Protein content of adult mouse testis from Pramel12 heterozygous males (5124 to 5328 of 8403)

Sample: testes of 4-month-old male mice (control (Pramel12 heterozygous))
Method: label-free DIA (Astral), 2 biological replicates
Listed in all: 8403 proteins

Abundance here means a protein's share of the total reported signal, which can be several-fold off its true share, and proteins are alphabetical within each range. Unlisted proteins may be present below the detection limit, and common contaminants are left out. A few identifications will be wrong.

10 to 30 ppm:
Abcb1a ATP-dependent translocase ABCB1
Actr6 Actin-related protein 6
Actrt1 Actin-related protein T1
Akirin2 Akirin-2
Alox12 Polyunsaturated fatty acid lipoxygenase ALOX12
Arhgap32 Rho GTPase-activating protein 32
Arhgap44 Rho GTPase-activating protein 44
Arhgef10 Rho guanine nucleotide exchange factor 10
Ark2n Protein ARK2N
Arl6ip4 ADP-ribosylation factor-like protein 6-interacting protein 4
Arsb Arylsulfatase B
Atp6v0a2 V-type proton ATPase 116 kDa subunit a 2
Atp9a Probable phospholipid-transporting ATPase IIA
Atpaf2 ATP synthase mitochondrial F1 complex assembly factor 2
Atxn7l3b Ataxin-7-like protein 3B
Bin3 Bridging integrator 3
Bloc1s3 Biogenesis of lysosome-related organelles complex 1 subunit 3
Bod1l Biorientation of chromosomes in cell division protein 1-like 1
Bok Bcl-2-related ovarian killer protein
C8a Complement component C8 alpha chain
Camsap1 Calmodulin-regulated spectrin-associated protein 1
Cask Peripheral plasma membrane protein CASK
Castor1 Cytosolic arginine sensor for mTORC1 subunit 1
Catsperg1 Cation channel sperm-associated protein subunit gamma 1
Ccdc43 Coiled-coil domain-containing protein 43
Ccdc77 Coiled-coil domain-containing protein 77
Ccdc92 Coiled-coil domain-containing protein 92
Cd163 Scavenger receptor cysteine-rich type 1 protein M130
Cdc14b Dual specificity protein phosphatase CDC14B
Cdc26 Anaphase-promoting complex subunit CDC26
Cdkn1b Cyclin-dependent kinase inhibitor 1B
Cenpq Centromere protein Q
Cep104 Centrosomal protein of 104 kDa
CH082_MOUSE UPF0598 protein C8orf82 homolog
Chic2 Cysteine-rich hydrophobic domain-containing protein 2
Chuk Inhibitor of nuclear factor kappa-B kinase subunit alpha
Ciao2a Cytosolic iron-sulfur assembly component 2A
Clk4 Dual specificity protein kinase CLK4
Cnot8 CCR4-NOT transcription complex subunit 8
Coil Coilin
Col20a1 Collagen alpha-1(XX) chain
Commd3 COMM domain-containing protein 3
Commd9 COMM domain-containing protein 9
Coq3 Ubiquinone biosynthesis O-methyltransferase, mitochondrial
Cpe Carboxypeptidase E
Cpne8 Copine-8
Cript Cysteine-rich PDZ-binding protein
Crlf3 Cytokine receptor-like factor 3
Crtap Cartilage-associated protein
Ctnna2 Catenin alpha-2
Cwc22 Pre-mRNA-splicing factor CWC22 homolog
Cyp20a1 Cytochrome P450 20A1
Dars2 Aspartate--tRNA ligase, mitochondrial
Ddi1 Protein DDI1 homolog 1
Dglucy D-glutamate cyclase, mitochondrial
Dnajb7 DnaJ homolog subfamily B member 7
Dnajb9 DnaJ homolog subfamily B member 9
Dnajc5 DnaJ homolog subfamily C member 5
Dnmt1 DNA (cytosine-5)-methyltransferase 1
Ecm1 Extracellular matrix protein 1
Eed Polycomb protein EED
Eeig1 Early estrogen-induced gene 1 protein
Ehbp1l1 EH domain-binding protein 1-like protein 1
Epb41l5 Band 4.1-like protein 5
Epg5 Ectopic P granules protein 5 homolog
Epm2aip1 EPM2A-interacting protein 1
Eps8l3 Epidermal growth factor receptor kinase substrate 8-like protein 3
Esf1 ESF1 homolog
Exosc1 Exosome complex component CSL4
F12 Coagulation factor XII
Fam13b Protein FAM13B
Fbxo38 F-box only protein 38
Fcho2 F-BAR domain only protein 2
Flacc1 Flagellum-associated coiled-coil domain-containing protein 1
Fundc2 FUN14 domain-containing protein 2
Galns N-acetylgalactosamine-6-sulfatase
Galntl5 Inactive polypeptide N-acetylgalactosaminyltransferase-like protein 5
Gins4 DNA replication complex GINS protein SLD5
Gng2 Guanine nucleotide-binding protein G(I)/G(S)/G(O) subunit gamma-2
Gorasp1 Golgi reassembly-stacking protein 1
Gpld1 Phosphatidylinositol-glycan-specific phospholipase D
Grip1 Glutamate receptor-interacting protein 1
Gtf2a1l TFIIA-alpha and beta-like factor
Hdac3 Histone deacetylase 3
Heatr3 HEAT repeat-containing protein 3
Hebp1 Heme-binding protein 1
Hip1 Huntingtin-interacting protein 1
Iba57 Iron-sulfur cluster assembly factor IBA57, mitochondrial
Imp3 U3 small nucleolar ribonucleoprotein protein IMP3
Impact Protein IMPACT
Ints6 Integrator complex subunit 6
Iqcf3 IQ domain-containing protein F3
Ivns1abp Influenza virus NS1A-binding protein homolog
Kdm3b Lysine-specific demethylase 3B
Kif4 Chromosome-associated kinesin KIF4
Klkb1 Plasma kallikrein
Lama2 Laminin subunit alpha-2
Lancl3 LanC-like protein 3
Las1l Ribosomal biogenesis protein LAS1L
Leng8 Leukocyte receptor cluster member 8 homolog
Llgl1 Lethal(2) giant larvae protein homolog 1
Lrrc71 Leucine-rich repeat-containing protein 71
Manea Glycoprotein endo-alpha-1,2-mannosidase
Map2k7 Dual specificity mitogen-activated protein kinase kinase 7
Mettl5 rRNA N(6)-adenosine-methyltransferase METTL5
Mfge8 Lactadherin
Mier3 Mesoderm induction early response protein 3
Mios GATOR2 complex protein MIOS
Mlst8 Target of rapamycin complex subunit LST8
Mlycd Malonyl-CoA decarboxylase, mitochondrial
Mmgt1 ER membrane protein complex subunit 5
Morc2a ATPase MORC2A
Mrpl2 Large ribosomal subunit protein uL2m
Mrpl41 Large ribosomal subunit protein mL41
Mrpl55 Large ribosomal subunit protein mL55
Mrps10 Small ribosomal subunit protein uS10m
Mrps5 Small ribosomal subunit protein uS5m
Mrps7 Small ribosomal subunit protein uS7m
Mrtfb Myocardin-related transcription factor B
mt-Nd2 NADH-ubiquinone oxidoreductase chain 2
Mtmr3 Phosphatidylinositol-3,5-bisphosphate 3-phosphatase MTMR3
Ncoa2 Nuclear receptor coactivator 2
Ndufaf1 Complex I intermediate-associated protein 30, mitochondrial
Npepl1 Probable aminopeptidase NPEPL1
Nudt12 NAD-capped RNA hydrolase NUDT12
Nudt13 NAD(P)H pyrophosphatase NUDT13, mitochondrial
Otud6a OTU domain-containing protein 6A
Otulin Ubiquitin thioesterase otulin
Pak3 Serine/threonine-protein kinase PAK 3
Pdcd2 Programmed cell death protein 2
Pdzk1ip1 PDZK1-interacting protein 1
Phrf1 PHD and RING finger domain-containing protein 1
Pip5k1b Phosphatidylinositol 4-phosphate 5-kinase type-1 beta
Pld6 Mitochondrial cardiolipin hydrolase
Plp2 Proteolipid protein 2
Pnpla8 Calcium-independent phospholipase A2-gamma
Pofut1 GDP-fucose protein O-fucosyltransferase 1
Ppil3 Peptidyl-prolyl cis-trans isomerase-like 3
Ppp1r12b Protein phosphatase 1 regulatory subunit 12B
Ppp1r9b Neurabin-2
Ppp3r1 Calcineurin subunit B type 1
Pptc7 Protein phosphatase PTC7 homolog
Prkcd Protein kinase C delta type
Prss58 Putative inactive serine protease 58
Qpct Glutaminyl-peptide cyclotransferase
Qpctl Glutaminyl-peptide cyclotransferase-like protein
Qrsl1 Glutamyl-tRNA(Gln) amidotransferase subunit A, mitochondrial
Rab43 Ras-related protein Rab-43
Rad51ap1 RAD51-associated protein 1
Rbpms RNA-binding protein with multiple splicing
Rexo1 RNA exonuclease 1 homolog
Rgs22 Regulator of G-protein signaling 22
Rnf216 E3 ubiquitin-protein ligase RNF216
Rngtt mRNA-capping enzyme
Rpp30 Ribonuclease P protein subunit p30
Rps6ka1 Ribosomal protein S6 kinase alpha-1
Rspry1 RING finger and SPRY domain-containing protein 1
Rtf2 Replication termination factor 2
S100a1 Protein S100-A1
Scly Selenocysteine lyase
Sec14l1 SEC14-like protein 1
Setd1b Histone-lysine N-methyltransferase SETD1B
Sgcb Beta-sarcoglycan
Slc25a36 Solute carrier family 25 member 36
Slc25a40 Mitochondrial glutathione transporter SLC25A40
Slc25a42 Mitochondrial coenzyme A transporter SLC25A42
Slc30a7 Zinc transporter 7
Slc9a6 Sodium/hydrogen exchanger 6
Slco6c1 Solute carrier organic anion transporter family member 6C1
Snx11 Sorting nexin-11
Snx15 Sorting nexin-15
Spata1 Spermatogenesis-associated protein 1
Spata16 Spermatogenesis-associated protein 16
Spata7 Spermatogenesis-associated protein 7 homolog
Spen Msx2-interacting protein
Spg11 Spatacsin
Spock2 Testican-2
Stab1 Stabilin-1
Szrd1 SUZ RNA-binding domain-containing
Tbc1d2 TBC1 domain family member 2A
Tbc1d20 TBC1 domain family member 20
Tbc1d8b TBC1 domain family member 8B
Tex54 Testis-expressed protein 54
Tfcp2 Alpha-globin transcription factor CP2
Tmbim6 Bax inhibitor 1
Tmem18 Transmembrane protein 18
Trim37 E3 ubiquitin-protein ligase TRIM37
Trim47 E3 ubiquitin-protein ligase TRIM47
Trrap Transformation/transcription domain-associated protein
Tspyl5 Testis-specific Y-encoded-like protein 5
Ube2r2 Ubiquitin-conjugating enzyme E2 R2
Ubqln4 Ubiquilin-4
Vps41 Vacuolar protein sorting-associated protein 41 homolog
Vwa1 von Willebrand factor A domain-containing protein 1
Wbp4 WW domain-binding protein 4
Wdr53 WD repeat-containing protein 53
Wnk4 Serine/threonine-protein kinase WNK4
Wrnip1 ATPase WRNIP1
Xrn1 5'-3' exoribonuclease 1
Ypel5 Protein yippee-like 5
Zc3h13 Zinc finger CCCH domain-containing protein 13
Zer1 Protein zer-1 homolog
Zmym4 Zinc finger MYM-type protein 4
Znf318 Zinc finger protein 318
Znf654 Zinc finger protein 654